# Proteins co-purifying with GFP-tagged Hsp78 from Saccharomyces cerevisiae rho0 cells

Hsp78 is a ClpB-type AAA+ chaperone in the yeast mitochondrial matrix that helps disaggregate and refold damaged proteins, and it associates with intramitochondrial protein aggregates during stress. Here Hsp78 fused to GFP was pulled down with GFP-binding beads from lysates of rho0 yeast, which lack mitochondrial DNA and therefore make none of the mitochondrially encoded proteins. Cells were grown in galactose medium, and the pull-downs were compared with control pull-downs from the same background.

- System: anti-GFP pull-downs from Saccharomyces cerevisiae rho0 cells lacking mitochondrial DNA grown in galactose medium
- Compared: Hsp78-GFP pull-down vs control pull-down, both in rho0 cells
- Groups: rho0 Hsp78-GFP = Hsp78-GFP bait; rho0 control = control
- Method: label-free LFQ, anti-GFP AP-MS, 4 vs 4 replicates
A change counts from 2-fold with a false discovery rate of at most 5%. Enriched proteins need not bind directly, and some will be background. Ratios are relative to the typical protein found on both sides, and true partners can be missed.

Of 1358 proteins compared, 74 were enriched.

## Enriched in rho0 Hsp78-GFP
gene	name	fold
HSP78	Heat shock protein 78, mitochondrial	330-fold
TOM40	Mitochondrial import receptor subunit TOM40	25-fold
TOM22	Mitochondrial import receptor subunit TOM22	16-fold
TOM5	Mitochondrial import receptor subunit TOM5	12-fold
PHO86	Inorganic phosphate transporter PHO86	4.7-fold
HSP26	Heat shock protein 26	4.3-fold
NOT3	General negative regulator of transcription subunit 3	4-fold
RLP7	Ribosome biogenesis protein RLP7	3.6-fold
TOM20	Mitochondrial import receptor subunit TOM20	3.5-fold
SNZ1	Pyridoxal 5'-phosphate synthase subunit SNZ1	3.3-fold
YGP1	Protein YGP1	3.3-fold
SSC1	Import motor subunit, mitochondrial	3.1-fold
SCO1	Protein SCO1, mitochondrial	3.1-fold
YET3	Endoplasmic reticulum transmembrane protein 3	2.7-fold
HSP32/HSP33/SNO4	Probable glutathione-independent glyoxalase HSP32	2.7-fold
MDJ1	DnaJ homolog 1, mitochondrial	2.6-fold
AHP1	Peroxiredoxin AHP1	2.5-fold
ADE17	Bifunctional purine biosynthesis protein ADE17	2.4-fold
ZPS1	Protein ZPS1	2.4-fold
HSP12	12 kDa heat shock protein	2.3-fold
YNR040W	Uncharacterized protein YNR040W	2.1-fold
PHB2	Prohibitin-2	2.1-fold
EMC4	ER membrane protein complex subunit 4	2.1-fold
YNL115C	Uncharacterized vacuolar membrane protein YNL115C	2.1-fold
ADH4	Alcohol dehydrogenase 4	2-fold
EMC2	ER membrane protein complex subunit 2	2-fold
TDH2	Glyceraldehyde-3-phosphate dehydrogenase 2	2-fold

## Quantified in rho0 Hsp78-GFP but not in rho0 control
symbol	name	replicates detected
HTZ1	Histone H2A.Z	4/4
GAL80	Galactose/lactose metabolism regulatory protein GAL80	4/4
TOM7	Mitochondrial import receptor subunit TOM7	4/4
GCV1	Aminomethyltransferase, mitochondrial	4/4
RTC3	Restriction of telomere capping protein 3	4/4
GRE2	NADPH-dependent methylglyoxal reductase GRE2	4/4
XDJ1	DnaJ protein homolog XDJ1	4/4
XPT1	Xanthine phosphoribosyltransferase 1	4/4
IML2	Inclusion body clearance protein IML2	4/4
PGA3	Plasma membrane-associated coenzyme Q6 reductase PGA3	4/4
UBC13	Ubiquitin-conjugating enzyme E2 13	4/4
SSA3	Heat shock protein SSA3	4/4
GPI17	GPI transamidase component GPI17	4/4
SCO2	Protein SCO2, mitochondrial	4/4
DGA1	Diacylglycerol O-acyltransferase 1	4/4
SEC12	Guanine nucleotide-exchange factor SEC12	4/4
UBC7	Ubiquitin-conjugating enzyme E2 7	4/4
EMC5	ER membrane protein complex subunit 5	4/4
YLH47	LETM1 domain-containing protein YLH47, mitochondrial	4/4
MRPL15	Large ribosomal subunit protein mL57	4/4
MSP1	Outer mitochondrial transmembrane helix translocase	4/4
AFG3	Mitochondrial inner membrane m-AAA protease component YTA10	4/4
GCV2	Glycine dehydrogenase (decarboxylating), mitochondrial	4/4
PCS60	Oxalate--CoA ligase	4/4
CSC1	Calcium permeable stress-gated cation channel 1	4/4
ATG27	Autophagy-related protein 27	4/4
SAM37	Sorting assembly machinery 37 kDa subunit	4/4
CTR1	Copper transport protein CTR1	4/4
DAP1	Damage response protein 1	4/4
PAI3	Protease A inhibitor 3	4/4
DSC3	DSC E3 ubiquitin ligase complex subunit 3	4/4
TDA3	Putative oxidoreductase TDA3	4/4
NMT1	Glycylpeptide N-tetradecanoyltransferase	4/4
SCS22	Vesicle-associated membrane protein-associated protein SCS22	4/4
ADE1	Phosphoribosylaminoimidazole-succinocarboxamide synthase	4/4
IMD4	Inosine-5'-monophosphate dehydrogenase 4	4/4
TPA1	Prolyl 3,4-dihydroxylase TPA1	4/4
GLR1	Glutathione reductase	4/4
YDR061W	Uncharacterized ABC transporter ATP-binding protein YDR061W	4/4
MET18	DNA repair/transcription protein MET18/MMS19	4/4
SDS22	Protein phosphatase 1 regulatory subunit SDS22	4/4
SDH7	Succinate dehydrogenase assembly factor 3, mitochondrial	4/4
ADH5	Alcohol dehydrogenase 5	4/4
MDR1	GTPase-activating protein GYP2	4/4
YGR017W	Uncharacterized protein YGR017W	4/4
STT4	Phosphatidylinositol 4-kinase STT4	4/4
RQC2	Ribosome quality control complex subunit 2	4/4

Besides the bait itself, five subunits of the outer-membrane TOM import complex (TOM40, TOM22, TOM20, TOM5, TOM7) are enriched, along with the matrix import motor SSC1 and the J-protein MDJ1, which fits capture of Hsp78-GFP while it is being imported into mitochondria. Several cytosolic stress proteins (HSP26, HSP12, SSA3, HSP32, GRE2) are also enriched. Because the comparison is between different strains, some of these may reflect differences in how much of each protein the cells contain rather than direct binding to Hsp78.